## MD-2-related lipid-recognition domain-containing protein (LOC123052837), Triticum aestivum

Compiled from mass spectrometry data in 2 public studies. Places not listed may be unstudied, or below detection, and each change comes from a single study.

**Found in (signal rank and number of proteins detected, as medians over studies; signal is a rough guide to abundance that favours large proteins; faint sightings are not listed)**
leaf  no. 710 of 4100 (1 study)
root  no. 1300 of 6100 (1 study)

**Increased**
drought (20% PEG-6000, 8 days) vs control, in leaves of hydroponically grown wheat seedlings (cultivar Leningradskaya 6): 1.8x (n=3)